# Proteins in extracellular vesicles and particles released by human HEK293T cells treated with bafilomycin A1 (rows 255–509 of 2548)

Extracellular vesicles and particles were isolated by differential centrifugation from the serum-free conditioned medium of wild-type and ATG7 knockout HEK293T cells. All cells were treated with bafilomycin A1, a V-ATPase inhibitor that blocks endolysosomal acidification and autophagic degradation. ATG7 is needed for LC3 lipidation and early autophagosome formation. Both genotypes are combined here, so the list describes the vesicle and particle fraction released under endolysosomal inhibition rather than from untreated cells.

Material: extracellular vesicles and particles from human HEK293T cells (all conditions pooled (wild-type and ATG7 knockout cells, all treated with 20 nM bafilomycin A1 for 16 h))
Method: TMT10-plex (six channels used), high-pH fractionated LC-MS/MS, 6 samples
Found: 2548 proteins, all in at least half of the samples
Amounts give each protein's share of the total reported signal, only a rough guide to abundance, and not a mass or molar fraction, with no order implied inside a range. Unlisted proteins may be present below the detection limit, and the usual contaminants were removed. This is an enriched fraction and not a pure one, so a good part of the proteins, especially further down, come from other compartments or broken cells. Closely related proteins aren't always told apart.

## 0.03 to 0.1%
gene	protein	annotated in
AARS1	Alanine--tRNA ligase, cytoplasmic	cytoplasm and nucleus
ABCE1	ATP-binding cassette sub-family E member 1	cytoplasm and mitochondrion
ACLY	ATP-citrate synthase	cytoplasm and cytosol
ACTA1/ACTC1/ACTG2/…	Actin, alpha skeletal muscle	cytoplasm and cytoskeleton
ACVR1B	Activin receptor type-1B	cell membrane
ACVR2B	Activin receptor type-2B	cell membrane
ADGRL2	Adhesion G protein-coupled receptor L2	postsynaptic cell membrane
AGRN	Agrin	secreted and extracellular space
AHCY	Adenosylhomocysteinase	cytoplasm and melanosome
AKAP11	A-kinase anchor protein 11	cytoplasm and cytoskeleton
ALCAM	CD166 antigen	cell membrane and cell projection
ANTXR2	Anthrax toxin receptor 2	cell membrane and endoplasmic reticulum
ANXA7	Annexin A7	
ARF1/ARF3	ADP-ribosylation factor 1	Golgi and synapse
ARF5	ADP-ribosylation factor 5	Golgi and cytoplasm
ARFRP1	ADP-ribosylation factor-related protein 1	Golgi
ATP11C	Phospholipid-transporting ATPase IG	cell membrane and endoplasmic reticulum
ATP13A3	Polyamine-transporting ATPase 13A3	recycling endosome membrane and early endosome membrane
ATP1A3	Sodium/potassium-transporting ATPase subunit alpha-3	cell membrane
ATP1B1	Sodium/potassium-transporting ATPase subunit beta-1	cell membrane and apical cell membrane
ATP6V0A1	V-type proton ATPase 116 kDa subunit a 1	cytoplasmic vesicle and clathrin-coated vesicle membrane
ATP6V0D1	V-type proton ATPase subunit d 1	membrane and lysosome
ATP6V1A	V-type proton ATPase catalytic subunit A	cytoplasm and cytosol
ATP6V1B2	V-type proton ATPase subunit B, brain isoform	apical cell membrane and melanosome
B4GALT4	Beta-1,4-galactosyltransferase 4	Golgi and secreted
BAG3	BAG family molecular chaperone regulator 3	nucleus and cytoplasm
BASP1	Brain acid soluble protein 1	cell membrane and cell projection
BMPR1A	Bone morphogenetic protein receptor type-1A	cell membrane and cell surface
BMPR2	Bone morphogenetic protein receptor type-2	cell membrane
BROX	BRO1 domain-containing protein BROX	nucleus
C1GALT1	Glycoprotein-N-acetylgalactosamine 3-beta-galactosyltransferase 1	membrane
CACHD1	VWFA and cache domain-containing protein 1	membrane
CALR	Calreticulin	endoplasmic reticulum and cytoplasm
CALU	Calumenin	endoplasmic reticulum and Golgi
CANT1	Soluble calcium-activated nucleotidase 1	endoplasmic reticulum and Golgi
CCT5	T-complex protein 1 subunit epsilon	cytoplasm and cytoskeleton
CD276	CD276 antigen	membrane
CD2AP	CD2-associated protein	cytoplasm and cytoskeleton
CD320	CD320 antigen	cell membrane
CD47	Leukocyte surface antigen CD47	cell membrane
CD55	Complement decay-accelerating factor	cell membrane and secreted
CD59	CD59 glycoprotein	cell membrane and secreted
CD9	CD9 antigen	cell membrane and membrane
CEP55	Centrosomal protein of 55 kDa	cytoplasm and cytoskeleton
CERK	Ceramide kinase	cytoplasm and cell membrane
CHIC2	Cysteine-rich hydrophobic domain-containing protein 2	cell membrane and cytoplasmic vesicle
CHMP4B	Charged multivesicular body protein 4b	cytoplasm and cytosol
CHST14	Carbohydrate sulfotransferase 14	Golgi
CLU	Clusterin	secreted and cytoplasm
CNNM3	Metal transporter CNNM3	cell membrane
CNP	2',3'-cyclic-nucleotide 3'-phosphodiesterase	membrane and melanosome
COL18A1	Collagen alpha-1(XVIII) chain	secreted and extracellular space
COLEC12	Collectin-12	membrane
COPA	Coatomer subunit alpha	cytoplasm and Golgi
CPE	Carboxypeptidase E	cytoplasmic vesicle and secretory vesicle
CPNE8/CPNE5	Copine-8	
CSNK1A1/CSNK1A1L	Casein kinase I isoform alpha	cytoplasm and cytoskeleton
CSNK2A1/CSNK2A3	Casein kinase II subunit alpha	nucleus
CTPS1	CTP synthase 1	cytoplasm and cytosol
CTSD	Cathepsin D	lysosome and melanosome
DDX21	Nucleolar RNA helicase 2	nucleus and nucleolus
DDX3X/DDX3Y	ATP-dependent RNA helicase DDX3X	cell membrane and nucleus
DIPK2A	Divergent protein kinase domain 2A	cytoplasmic vesicle and copi-coated vesicle
DNAJA1	DnaJ homolog subfamily A member 1	membrane and cytoplasm
DNAJC3	DnaJ homolog subfamily C member 3	endoplasmic reticulum
EEF1G	Elongation factor 1-gamma	
EGFR	Epidermal growth factor receptor	cell membrane and endoplasmic reticulum
EIF5A/EIF5AL1	Eukaryotic translation initiation factor 5A-1	cytoplasm and nucleus
EMILIN3	EMILIN-3	secreted and extracellular space
EPB41L2	Band 4.1-like protein 2	cytoplasm and cytoskeleton
EPHA2	Ephrin type-A receptor 2	cell membrane and cell projection
EPHA3	Ephrin type-A receptor 3	cell membrane and secreted
EPHB2	Ephrin type-B receptor 2	cell membrane and cell projection
EPRS1	Bifunctional glutamate/proline--tRNA ligase	cytoplasm and cytosol
ERGIC3	Endoplasmic reticulum-Golgi intermediate compartment protein 3	endoplasmic reticulum and Golgi
F11R	Junctional adhesion molecule A	cell junction and tight junction
FAM171A1	Protein FAM171A1	cell membrane
FAM234B	Protein FAM234B	membrane and Golgi
FGFR2	Fibroblast growth factor receptor 2	cell membrane and Golgi
FKBP4	Peptidyl-prolyl cis-trans isomerase FKBP4	cytoplasm and cytosol
FLOT1	Flotillin-1	cell membrane and endosome
FLOT2	Flotillin-2	cell membrane and membrane
FREM2	FRAS1-related extracellular matrix protein 2	cell membrane
FRRS1	Ferric-chelate reductase 1	membrane
FYN	Tyrosine-protein kinase Fyn	cytoplasm and nucleus
GAA	Lysosomal alpha-glucosidase	lysosome
GALNT1	Polypeptide N-acetylgalactosaminyltransferase 1	Golgi and secreted
GANAB	Neutral alpha-glucosidase AB	endoplasmic reticulum and Golgi
GJA1	Gap junction alpha-1 protein	cell membrane and cell junction
GLA	Alpha-galactosidase A	lysosome
GNAS	Guanine nucleotide-binding protein G(s) subunit alpha isoforms short	cell membrane
GPC4	Glypican-4	cell membrane and secreted
GPI	Glucose-6-phosphate isomerase	cytoplasm and secreted
GPRC5C	G-protein coupled receptor family C group 5 member C	cell membrane and cytoplasmic vesicle membrane
GSK3B	Glycogen synthase kinase-3 beta	cytoplasm and nucleus
GSN	Gelsolin	cytoplasm and cytoskeleton
H2BC21/H2BC3/H2BC17/…	Histone H2B type 2-E	nucleus and chromosome
HNRNPA1/HNRNPA1L2	Heterogeneous nuclear ribonucleoprotein A1	nucleus and cytoplasm
HNRNPA2B1	Heterogeneous nuclear ribonucleoproteins A2/B1	nucleus and nucleoplasm
HNRNPK	Heterogeneous nuclear ribonucleoprotein K	cytoplasm and nucleus
HNRNPU	Heterogeneous nuclear ribonucleoprotein U	nucleus and chromosome
HS2ST1	Heparan sulfate 2-O-sulfotransferase 1	Golgi
HS6ST2	Heparan-sulfate 6-O-sulfotransferase 2	membrane
IL13RA1	Interleukin-13 receptor subunit alpha-1	membrane
ITGA5	Integrin alpha-5	cell membrane and cell junction
ITGA6	Integrin alpha-6	cell membrane
ITGAV	Integrin alpha-V	cell membrane and cell junction
JAG1	Protein jagged-1	membrane and cell membrane
JAM3	Junctional adhesion molecule C	cell membrane and cell junction
KCT2	Keratinocyte-associated transmembrane protein 2	membrane
KIAA0319L	Dyslexia-associated protein KIAA0319-like protein	cytoplasmic granule membrane and Golgi
KIF23	Kinesin-like protein KIF23	nucleus and cytoplasm
KIRREL1	Kin of IRRE-like protein 1	cell membrane
LAMP2	Lysosome-associated membrane glycoprotein 2	lysosome and endosome membrane
LDLR	Low-density lipoprotein receptor	cell membrane and membrane
LRIG3	Leucine-rich repeats and immunoglobulin-like domains protein 3	cell membrane and cytoplasmic vesicle membrane
LRP11	Low-density lipoprotein receptor-related protein 11	membrane
LRP12	Low-density lipoprotein receptor-related protein 12	membrane and coated pit
LRP5	Low-density lipoprotein receptor-related protein 5	membrane and endoplasmic reticulum
LRPAP1	Alpha-2-macroglobulin receptor-associated protein	rough endoplasmic reticulum lumen and endoplasmic reticulum
LSS	Lanosterol synthase	endoplasmic reticulum
MACROH2A1	Core histone macro-H2A.1	nucleus and chromosome
MAP1LC3B/MAP1LC3B2/MAP1LC3A	Microtubule-associated protein 1 light chain 3 beta	cytoplasmic vesicle and autophagosome membrane
MARCKSL1	MARCKS-related protein	cytoplasm and cytoskeleton
MDH1	Malate dehydrogenase, cytoplasmic	cytoplasm and cytosol
MDK	Midkine	secreted
MET	Hepatocyte growth factor receptor	membrane and secreted
MGRN1	E3 ubiquitin-protein ligase MGRN1	early endosome and cytoplasm
MPZL1	Myelin protein zero-like protein 1	membrane
MTMR4	Phosphatidylinositol-3,5-bisphosphate 3-phosphatase MTMR4	early endosome membrane and recycling endosome membrane
NAP1L1	Nucleosome assembly protein 1-like 1	nucleus and melanosome
NAPA	Alpha-soluble NSF attachment protein	cell membrane
NCAM1	Neural cell adhesion molecule 1	cell membrane and secreted
NDFIP2	NEDD4 family-interacting protein 2	endosome membrane and Golgi
NHERF2	Na(+)/H(+) exchange regulatory cofactor NHE-RF2	endomembrane system and nucleus
NOP56	Nucleolar protein 56	nucleus and nucleolus
NOTCH3	Neurogenic locus notch homolog protein 3	cell membrane and nucleus
NPEPPS	Puromycin-sensitive aminopeptidase	cytoplasm and cytosol
PAICS	Bifunctional phosphoribosylaminoimidazole carboxylase/phosphoribosylaminoimidazole succinocarboxamide synthetase	
PARK7	Parkinson disease protein 7	cell membrane and cytoplasm
PCBP1	Poly(rC)-binding protein 1	nucleus and cytoplasm
PCDH9	Protocadherin-9	cell membrane
PCDHGC3	Protocadherin gamma-C3	cell membrane
PEBP1	Phosphatidylethanolamine-binding protein 1	cytoplasm
PGAM1	Phosphoglycerate mutase 1	
PGD	6-phosphogluconate dehydrogenase, decarboxylating	cytoplasm
PI4K2B	Phosphatidylinositol 4-kinase type 2-beta	cytoplasm and cytosol
PLPP3	Phospholipid phosphatase 3	cell membrane and basolateral cell membrane
PPA1	Inorganic pyrophosphatase	cytoplasm
PPIB	Peptidyl-prolyl cis-trans isomerase B	virion and endoplasmic reticulum
PPP2R1A	Serine/threonine-protein phosphatase 2A 65 kDa regulatory subunit A alpha isoform	cytoplasm and nucleus
PRDX2	Peroxiredoxin-2	cytoplasm
PRDX6	Peroxiredoxin-6	cytoplasm and lysosome
PRKCSH	Glucosidase 2 subunit beta	endoplasmic reticulum
PSAP	Prosaposin	lysosome and secreted
PSMC2	26S proteasome regulatory subunit 7	cytoplasm
PXDN	Peroxidasin homolog	secreted and extracellular space
QSOX2	Sulfhydryl oxidase 2	membrane and secreted
RAB1B	Ras-related protein Rab-1B	cytoplasm and membrane
RAB35	Ras-related protein Rab-35	cell membrane and membrane
RAB4A	Ras-related protein Rab-4A	membrane and cytoplasm
RAB6A	Ras-related protein Rab-6A	Golgi and cytoplasmic vesicle
RAB8A	Ras-related protein Rab-8A	cell membrane and Golgi
RAC1/RAC3/RAC2	Ras-related C3 botulinum toxin substrate 1	cell membrane and melanosome
RAD23B	UV excision repair protein RAD23 homolog B	nucleus and cytoplasm
RALA	Ras-related protein Ral-A	cell membrane and cleavage furrow
RAN	GTP-binding nuclear protein Ran	nucleus and cytoplasm
RANBP1	Ran-specific GTPase-activating protein	
RANGAP1	Ran GTPase-activating protein 1	cytoplasm and nucleus
RHOA	Transforming protein RhoA	cell membrane and cytoplasm
RNF130	E3 ubiquitin-protein ligase RNF130	membrane and cytoplasm
RNF149	E3 ubiquitin-protein ligase RNF149	membrane
RPL14	Large ribosomal subunit protein eL14	cytoplasm
RPL15	Large ribosomal subunit protein eL15	cytoplasm
RPL18A	Large ribosomal subunit protein eL20	cytoplasm
RPL19	Large ribosomal subunit protein eL19	cytoplasm
RPL23	Large ribosomal subunit protein uL14	cytoplasm
RPL23A	Large ribosomal subunit protein uL23	cytoplasm and nucleus
RPL27A	Large ribosomal subunit protein uL15	cytoplasm
RPL30	Large ribosomal subunit protein eL30	cytoplasm
RPL34	Large ribosomal subunit protein eL34	cytoplasm and cytosol
RPL35A	Large ribosomal subunit protein eL33	cytoplasm
RPL36	Large ribosomal subunit protein eL36	cytoplasm and cytosol
RPL37A	Large ribosomal subunit protein eL43	cytoplasm
RPL9	Large ribosomal subunit protein uL6	cytoplasm
RPLP0/RPLP0P6	Large ribosomal subunit protein uL10	nucleus and cytoplasm
RPLP2	Large ribosomal subunit protein P2	
RPN1	Dolichyl-diphosphooligosaccharide--protein glycosyltransferase subunit 1	endoplasmic reticulum and melanosome
RPS10/RPS10P5	Small ribosomal subunit protein eS10	cytoplasm and nucleus
RPS12	Small ribosomal subunit protein eS12	cytoplasm and nucleus
RPS13	Small ribosomal subunit protein uS15	cytoplasm and nucleus
RPS14	Small ribosomal subunit protein uS11	cytoplasm and nucleus
RPS16	Small ribosomal subunit protein uS9	cytoplasm and nucleus
RPS18	Small ribosomal subunit protein uS13	cytoplasm
RPS7	Small ribosomal subunit protein eS7	cytoplasm and cytoskeleton
RPSA	Small ribosomal subunit protein uS2	cell membrane and cytoplasm
RRAS2	Ras-related protein R-Ras2	cell membrane and Golgi
SDC2	Syndecan-2	membrane
SERBP1	SERPINE1 mRNA-binding protein 1	cytoplasm and nucleus
SGCE	Epsilon-sarcoglycan	cell membrane and sarcolemma
SLC1A4	Neutral amino acid transporter A	membrane and melanosome
SLC20A1	Sodium-dependent phosphate transporter 1	cell membrane
SLC30A1	Proton-coupled zinc antiporter SLC30A1	cell membrane and basolateral cell membrane
SLC35B2	Adenosine 3'-phospho 5'-phosphosulfate transporter 1	Golgi
SLC38A1	Sodium-coupled neutral amino acid symporter 1	cell membrane
SLC38A2	Sodium-coupled neutral amino acid symporter 2	cell membrane
SLC39A10	Zinc transporter ZIP10	cell membrane and apical cell membrane
SLC39A14	Metal cation symporter ZIP14	cell membrane and apical cell membrane
SMOC1	SPARC-related modular calcium-binding protein 1	secreted and extracellular space
SNX2	Sorting nexin-2	early endosome membrane and cell projection
SORL1	Sortilin-related receptor	Golgi and endosome membrane
SPINT2	Kunitz-type protease inhibitor 2	cell membrane and cytoplasm
SPTLC1	Serine palmitoyltransferase 1	endoplasmic reticulum
ST6GALNAC3	Alpha-N-acetylgalactosaminide alpha-2,6-sialyltransferase 3	Golgi
STEAP3	Metalloreductase STEAP3	endosome membrane
STX6	Syntaxin-6	Golgi and recycling endosome membrane
SV2A	Synaptic vesicle glycoprotein 2A	presynapse and cytoplasmic vesicle
SYT1	Synaptotagmin-1	cytoplasmic vesicle and secretory vesicle membrane
TAGLN2	Transgelin-2	
TBC1D15	TBC1 domain family member 15	cytoplasm
TBCA	Tubulin-specific chaperone A	cytoplasm and cytoskeleton
TFG	Protein TFG	endoplasmic reticulum
TGFBR1	TGF-beta receptor type-1	cell membrane and cell junction
TGOLN2	Trans-Golgi network integral membrane protein 2	cell membrane and Golgi
TM9SF3	Transmembrane 9 superfamily member 3	membrane
TMED9	Transmembrane emp24 domain-containing protein 9	endoplasmic reticulum and Golgi
TMEM106B	Transmembrane protein 106B	late endosome membrane and lysosome
TMEM115	Transmembrane protein 115	Golgi
TMEM132A	Transmembrane protein 132A	Golgi and endoplasmic reticulum
TMEM192	Transmembrane protein 192	lysosome and late endosome
TMEM87A	Transmembrane protein 87A	cell membrane and Golgi
TNFRSF10B	Tumor necrosis factor receptor superfamily member 10B	membrane
TOLLIP	Toll-interacting protein	cytoplasm and endosome
TOM1	Target of Myb1 membrane trafficking protein	cytoplasm and endosome membrane
TOP2A	DNA topoisomerase 2-alpha	cytoplasm and nucleus
TTYH3	Protein tweety homolog 3	cell membrane
TUBB4B	Tubulin beta-4B chain	cytoplasm and cytoskeleton
TXN	Thioredoxin	nucleus and cytoplasm
UBA1	Ubiquitin-like modifier-activating enzyme 1	cytoplasm and mitochondrion
UBE2N/UBE2NL	Ubiquitin-conjugating enzyme E2 N	nucleus and cytoplasm
UBIAD1	UbiA prenyltransferase domain-containing protein 1	endoplasmic reticulum and Golgi
USP8	Ubiquitin carboxyl-terminal hydrolase 8	cytoplasm and nucleus
VAMP7	Vesicle-associated membrane protein 7	cytoplasmic vesicle and secretory vesicle membrane
VANGL2	Vang-like protein 2	cell membrane
VCL	Vinculin	cell membrane and cell junction
VDAC1	Non-selective voltage-gated ion channel VDAC1	mitochondrion and cell membrane
VDAC2	Non-selective voltage-gated ion channel VDAC2	mitochondrion and membrane
VLDLR	Very low-density lipoprotein receptor	cell membrane and membrane
VPS35	Vacuolar protein sorting-associated protein 35	cytoplasm and membrane
WBP2	WW domain-binding protein 2	cytoplasm and nucleus
WDR6	tRNA (34-2'-O)-methyltransferase regulator WDR6	cytoplasm
XPR1	Solute carrier family 53 member 1	cell membrane
YES1	Tyrosine-protein kinase Yes	cell membrane and cytoplasm
YWHAH	14-3-3 protein eta	
ZDHHC20	Palmitoyltransferase ZDHHC20	Golgi and cell membrane